**Anp32a Acidic leucine-rich nuclear phosphoprotein 32 family member A, Rattus norvegicus [P49911]**

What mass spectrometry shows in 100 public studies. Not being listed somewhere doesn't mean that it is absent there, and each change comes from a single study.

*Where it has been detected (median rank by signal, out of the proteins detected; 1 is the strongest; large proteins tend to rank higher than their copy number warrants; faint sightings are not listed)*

• thymus  rank 68 of 3800 (1 study)
• spleen  rank 73 of 2600 (1 study)
• PC12 cells  rank 140 of 3600 (3 studies, 87 to 610)
• retina  rank 56 of 520 (2 studies, 53 to 58)
• cerebellum molecular layer  rank 220 of 5100 (1 study)
• cortical neurons  rank 220 of 3300 (2 studies, 190 to 240)
• cultured neuronal cells  rank 340 of 6300 (1 study)
• lung  rank 320 of 5100 (3 studies, 250 to 520)
• heart primordium  rank 410 of 7200 (1 study)
• INS-1 832/13 cells  rank 280 of 3200 (1 study)
• INS-1 cells  rank 410 of 5000 (1 study)
• primitive heart tube  rank 520 of 7100 (1 study)
• cerebellar white matter  rank 450 of 4900 (1 study)
• kidney  rank 420 of 4000 (6 studies, 380 to 510)
• ependymal cells  rank 230 of 1100 (1 study)
• submandibular gland  rank 480 of 4700 (1 study)
• R28 cells  rank 470 of 4200 (1 study)
• C6 cells  rank 260 of 1100 (2 studies, 160 to 360)
• right atrium  rank 620 of 5700 (1 study)
• brain  rank 460 of 3000 (6 studies, 350 to 900)
• ovary  rank 410 of 2400 (1 study)
• bone marrow mesenchymal stromal cells  rank 730 of 7300 (1 study)
• left atrium  rank 640 of 5600 (1 study)
• INS-1E cells  rank 690 of 6300 (2 studies, 590 to 800)
• colon  rank 400 of 1800 (1 study)
• neocortex  rank 550 of 3300 (1 study)
• left ventricle  rank 720 of 5400 (1 study)
• testis  rank 560 of 3000 (4 studies, 540 to 630)
• RCS cells  rank 610 of 3400 (1 study)
• bronchoalveolar lavage fluid  rank 230 of 470 (1 study)
• visual cortex  rank 480 of 1900 (1 study)
• medial prefrontal cortex  rank 740 of 4500 (1 study)
• hippocampus  rank 720 of 4200 (10 studies, middle half 600 to 850)
• cardiomyocytes  rank 610 of 3000 (3 studies, 380 to 800)
• right ventricle  rank 630 of 3200 (2 studies, 480 to 780)
• cerebral cortex  rank 750 of 3900 (1 study)
• frontal cortex  rank 920 of 5800 (2 studies, 610 to 1200)
• neurointermediate lobe of pituitary  rank 1000 of 7400 (2 studies, 860 to 1200)
• Sertoli cells  rank 820 of 4400 (1 study)
• heart ventricle  rank 570 of 2100 (1 study)
• skeletal muscle  rank 630 of 2600 (2 studies, 610 to 650)
• cardiac fibroblasts  rank 680 of 2800 (1 study)
• liver  rank 760 of 3400 (11 studies, middle half 570 to 1000)
• astrocytes  rank 620 of 2200 (2 studies, 450 to 790)
• NR8383 cells  rank 810 of 3700 (2 studies, 740 to 880)
• oligodendrocyte precursor cells  rank 790 of 3400 (1 study)
• atrial cardiomyocytes  rank 980 of 4400 (1 study)
• heart  rank 680 of 2100 (13 studies, middle half 560 to 960)
• prostate  rank 970 of 3900 (1 study)
• nucleus accumbens  rank 1300 of 5900 (2 studies, 1000 to 1500)
• muscle  rank 620 of 1400 (1 study)
• plantaris muscle  rank 560 of 1100 (1 study)
• glomerulus  rank 1300 of 6200 (1 study)
• primary hepatocytes  rank 820 of 2200 (1 study)
• cerebrospinal fluid  rank 560 of 990 (1 study)
• heart left ventricle  rank 1000 of 3300 (4 studies, 710 to 1100)
• medial amygdala  rank 1300 of 4500 (1 study)
• lateral septum  rank 1200 of 3800 (1 study)
• trigeminal ganglion  rank 1400 of 4800 (1 study)
• spinal cord  rank 1700 of 6200 (3 studies, 830 to 1700)
• spinal dorsal horn  rank 920 of 1700 (1 study)
• kidney tubules  rank 1900 of 5900 (1 study)
• spermatids  rank 2200 of 4200 (1 study)
• spermatocytes  rank 2400 of 4300 (1 study)

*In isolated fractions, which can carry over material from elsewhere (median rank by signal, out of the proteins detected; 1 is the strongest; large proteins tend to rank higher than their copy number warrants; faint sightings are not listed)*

• PC12 cells, culture medium  rank 130 of 1900 (1 study)
• INS-1E cells, cytoplasm  rank 360 of 6800 (1 study)
• C6 cells, culture medium  rank 170 of 630 (1 study)
• juxtamedullary renal cortex, depleted of abundant proteins  rank 280 of 1500 (1 study)
• outer renal cortex, depleted of abundant proteins  rank 300 of 1500 (1 study)
• cultured neuronal cells, culture medium  rank 600 of 2900 (1 study)
• striatum, membranes  rank 650 of 2400 (1 study)
• frontal cortex, synaptosomes  rank 1800 of 6700 (1 study)
• INS-1E cells, membranes  rank 2800 of 9300 (1 study)

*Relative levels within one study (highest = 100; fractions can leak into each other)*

• spleen 100, lung 41, kidney 36, liver 30, down to skeletal muscle 13
• lung 100, kidney 83, testis 53, skeletal muscle 46
• fractions of INS-1E cells: cytoplasm 100, whole 46, membranes 7, nucleus 2

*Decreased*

• Tbx18 transduction vs GFP transduction [neonatal rat ventricular myocytes in culture]: 1.3x (n=5)

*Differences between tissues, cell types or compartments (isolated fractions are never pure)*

• synaptic vesicle fraction vs synaptosome fraction [Rattus norvegicus brain]: 20x lower (n=3)
• C6 glioma cells vs astrocytes [Rattus norvegicus]: 2.9x higher (n=11)
• cytoplasm vs total lysate [Rattus norvegicus INS-1E cells]: 1.7x higher (n=3)
• membrane fraction vs total lysate [Rattus norvegicus INS-1E cells]: 8.1x lower (n=3)
• nucleus vs total lysate [Rattus norvegicus INS-1E cells]: 21x lower (n=3)
• leg muscle vs kidney [Rattus norvegicus]: 1.7x lower (n=4)
• testis vs kidney [Rattus norvegicus]: 1.5x lower (n=4)